Centromere protein O (CENPO) in Homo sapiens

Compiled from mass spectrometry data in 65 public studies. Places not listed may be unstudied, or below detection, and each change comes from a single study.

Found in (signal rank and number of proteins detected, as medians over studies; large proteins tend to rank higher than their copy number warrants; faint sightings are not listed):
- SW1990 cells; no. 2100 of 7000 (1 study)
- decidua; no. 1200 of 1900 (1 study)
- SUM159PT cells; no. 2900 of 6400 (1 study)
- NCI-H660 cells; no. 4300 of 9500 (1 study)
- HEK293 Flp-In cells; no. 4100 of 8400 (1 study)
- CD4+ T cells; no. 4000 of 7700 (1 study)
- Panc 10.05 cells; no. 3600 of 5500 (1 study)
- MIA PaCa-2 cells; no. 3900 of 6100 (1 study)
- Huh7 cells; no. 5300 of 11000 (1 study)
- OV231 cells; no. 4300 of 7200 (1 study)
- PC-3 cells; no. 4900 of 9000 (1 study)
- U1 cells (Homo sapiens with Human immunodeficiency virus 1); no. 4200 of 6400 (1 study)
- U937 cells; no. 4300 of 6400 (1 study)
- HEK293 cells; no. 5200 of 9000 (6 studies, 4800 to 7000)
- HEK293T cells; no. 5000 of 8500 (3 studies, 4200 to 6800)
- MCF7 cells; no. 5200 of 8900 (1 study)
- TIG-3 cells; no. 4500 of 6700 (1 study)
- 1321N1 cells; no. 5800 of 11000 (1 study)
- Flp-In 293 cells; no. 4900 of 7700 (1 study)
- SW480 cells; no. 5200 of 8500 (1 study)
- LP-1 cells; no. 5100 of 8100 (1 study)
- GP2d cells; no. 4600 of 6700 (1 study)
- LNCaP cells; no. 5300 of 8800 (1 study)
- U2OS cells; no. 5100 of 7800 (2 studies)
- A549 cells; no. 5200 of 7900 (1 study)
- glioma stem cells; no. 4900 of 7000 (1 study)
- OCI-Ly1 cells; no. 5200 of 7900 (1 study)
- induced pluripotent stem cells; no. 5300 of 8000 (3 studies, 4800 to 5500)
- LM2 cells; no. 5200 of 7400 (1 study)
- Jurkat cells; no. 5300 of 7700 (1 study)
- COR-L24 cells; no. 5600 of 8500 (1 study)
- OPM-2 cells; no. 5500 of 8100 (1 study)
- PANC-1 cells; no. 5600 of 8400 (1 study)
- D283 Med cells; no. 6100 of 9600 (1 study)
- NALM-6 cells; no. 5700 of 8100 (1 study)
- Flp-In T-REx 293 cells; no. 5800 of 8300 (1 study)
- SK-MEL-28 cells; no. 6600 of 11000 (1 study)
- LS180 cells; no. 6800 of 11000 (1 study)
- HCT116 cells; no. 6500 of 9700 (2 studies, 5800 to 7100)
- iPSC-derived cardiomyocytes; no. 6900 of 11000 (1 study)
- SH-SY5Y cells; no. 6500 of 9400 (1 study)
- Merkel cell carcinoma xenograft tumor (Homo sapiens with Mus musculus); no. 7100 of 11000 (1 study)

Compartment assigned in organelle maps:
- nucleus; NCI-H1568 cells, NCI-H1975 cells, NCI-H2009 cells, HEK293 cells
- nucleus, including nucleolus; HCC827 cells, U251 cells
- nucleus, including speckles; MCF7 cells, NCI-H322 cells

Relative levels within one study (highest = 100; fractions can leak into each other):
- HCC1569 cells 100, LCC2 cells 71, MCF7 cells 68, HCC1954 cells 61, down to HCC1187 cells 44
- SW1990 cells 100, Panc 10.05 cells 30, MIA PaCa-2 cells 23, PANC-1 cells 20, down to HPAC cells 3

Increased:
- EBV infection (4 days) vs uninfected, in primary B cells isolated from human peripheral blood and cultured: 2.6x (n=3)
- EBV infection (7 days) vs uninfected, in primary B cells isolated from human peripheral blood and cultured: 3.1x (n=3)
- EBV infection (14 days) vs uninfected, in primary B cells isolated from human peripheral blood and cultured: 3x (n=3)
- EBV infection (28 days) vs uninfected, in primary B cells isolated from human peripheral blood and cultured: 3x (n=3)
- Torin2 (24 h) vs DMSO, in human HMC3 microglial cells: 1.6x (n=3)
- iPSC 201B7 vs parental dermal fibroblasts, in human induced pluripotent stem cells 201B7 vs human dermal fibroblasts HDF1388 in culture: quantified only in iPSC (n=3)
- large cell neuroendocrine carcinoma vs adenocarcinoma, in early-stage non-small cell lung cancer tumours: 1.5x (n=10)

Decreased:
- riboflavin-deficient vs 1 µM riboflavin medium, 144 h, in human A375 melanoma cells: quantified only in riboflavin 144 h (n=5)
- 5 µM FRB44 vs untreated, in patient-derived GNS166 glioma stem cells cultured as adherent neural stem cell cultures: 2.9x (n=4)
- 5 µM FRB56 vs untreated, in patient-derived GNS166 glioma stem cells cultured as adherent neural stem cell cultures: 3.2x (n=4)
- gefitinib-resistant HCC827/GR vs parental HCC827, in human HCC827 lung adenocarcinoma cells: quantified only in HCC827 parental (n=3)
- PHD2 and GSTP1 double knockout vs control, in human HT29 colorectal cancer cells: quantified only in Control (n=3)
- Inflachromene (5 days) vs untreated, in proliferative early-passage human IMR90 lung fibroblasts: quantified only in untreated (n=3)
- DMAG-17 (3 days) vs untreated, in proliferative early-passage human IMR90 lung fibroblasts: 2.6x (n=3)
- replicative senescence vs proliferative, in human IMR90 lung fibroblasts: 1.5x (n=4)
- replicative senescence vs proliferative, both treated with 8 uM Bortezomib for 4 h, in human IMR90 lung fibroblasts: 1.7x (n=4)
- day 7 of neuronal induction vs undifferentiated iPSCs, in human iPSC-derived cells carrying doxycycline-inducible NGN2, cultured feeder-free: quantified only in iPSC (n=3)
- day 14 of neuronal induction vs undifferentiated iPSCs, in human iPSC-derived cells carrying doxycycline-inducible NGN2, cultured feeder-free: quantified only in iPSC (n=3)
- iPSC-derived endothelial cells (day 21) vs undifferentiated iPSCs, in human iPSC-derived endothelial cells vs human induced pluripotent stem cells: quantified only in iPSC (n=3)
- LPS (24 h) vs unstimulated, in human iPSC-derived macrophages (KOLF2 line) differentiated in culture: 2.4x (n=3)
- day 10 of neuronal differentiation vs undifferentiated iPSCs, in human KOLF2.1J iPSCs differentiated into neurons in culture: 230x (n=5)
- day 14 of neuronal differentiation vs undifferentiated iPSCs, in human KOLF2.1J iPSCs differentiated into neurons in culture: quantified only in day 0 (n=5)
- day 4 of differentiation vs day 0 iPSCs, in human Ff-I01 iPSCs differentiated into hepatocyte-like cells in 2D culture: 2.4x (n=2)
- day 7 of differentiation vs day 0 iPSCs, in human Ff-I01 iPSCs differentiated into hepatocyte-like cells in 2D culture: 1.5x (n=3)
- day 13 of differentiation vs day 0 iPSCs, in human Ff-I01 iPSCs differentiated into hepatocyte-like cells in 2D culture: 3.7x (n=3)
- day 17 of differentiation vs day 0 iPSCs, in human Ff-I01 iPSCs differentiated into hepatocyte-like cells in 2D culture: 6.2x (n=2)
- day 21 of differentiation vs day 0 iPSCs, in human Ff-I01 iPSCs differentiated into hepatocyte-like cells in 2D culture: 8.2x (n=3)
- doxycycline-induced CDS2 knockout vs DMSO vehicle, in human OMM2.5 uveal melanoma cells expressing Cas9 with a doxycycline-inducible CDS2 sgRNA: 2.2x (n=3)
- day 3 vs day 0 of neuronal induction, 2D culture, in human ReNcell neural stem cells differentiated into neurons: 2.8x (n=2)
- day 8 vs day 0 of neuronal induction, 2D culture, in human ReNcell neural stem cells differentiated into neurons: 4.7x (n=2)
- day 18 vs day 0 of neuronal induction, 2D culture, in human ReNcell neural stem cells differentiated into neurons: 2.8x (n=2)
- day 3 vs day 0 of neuronal induction, 3D culture, in human ReNcell neural stem cells differentiated into neurons: 1.7x (n=2); this study has 2 more such comparisons
- differentiation for 10 days vs undifferentiated, wild type, in human SH-SY5Y neuroblastoma cells: quantified only in WT undifferentiated (n=3)

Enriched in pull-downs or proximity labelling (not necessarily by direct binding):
- PLK1-3HA pull-down vs control pull-down, in anti-HA pull-downs from human cultured cells arrested in mitosis with nocodazole and treated with BI-2536: 23x (n=6)

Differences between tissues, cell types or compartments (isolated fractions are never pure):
- nucleus vs whole cell input, in human neural stem cells: 1.8x higher (n=4)
- nucleus vs cytosol, in human neural stem cells: 1.9x higher (n=4)

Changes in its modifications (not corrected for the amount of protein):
- S35 phosphorylation (Q9BU64): 10% serum (10 min) vs untreated, in human cardiac myocytes (HCM) in culture: 1.8x higher (n=4)
- S35 phosphorylation (Q9BU64): 10% serum (10 min) vs untreated, in human DLD-1 cells: 3.2x higher (n=4)
- S35 phosphorylation (Q9BU64): MRTX1257 (72 h) vs DMSO, in human NCI-H358 lung cancer cells: 1.4x lower (n=4)
- S35 phosphorylation (Q9BU64): 10% serum (10 min) vs untreated, in human HaCaT cells: 5.2x higher (n=4)
- S35 phosphorylation (Q9BU64): 10% serum (10 min) vs untreated, in human ML-1 cells: 1.7x higher (n=4)
- S35 phosphorylation (Q9BU64): USP7 inhibitor (4 h) vs untreated, in human retinal pigment epithelial cells: 1.5x higher (n=2)
- S35 phosphorylation (Q9BU64): okadaic acid vs untreated, in human retinal pigment epithelial cells: 2x higher (n=3)
- S35 phosphorylation (Q9BU64): DYRK1A(WT)-SFB overexpression vs parental, in human RPE-1 retinal pigment epithelial cells: 2.3x lower (n=4)
- S35 phosphorylation (Q9BU64): kinase-dead DYRK1A(K188R)-SFB vs wild-type DYRK1A-SFB overexpression, in human RPE-1 retinal pigment epithelial cells: 2.6x higher (n=4)
- S35 phosphorylation (Q9BU64): LB-100 (4 µM, 12 h) vs untreated, in human SW-480 colorectal adenocarcinoma cells: 2.2x higher (n=4)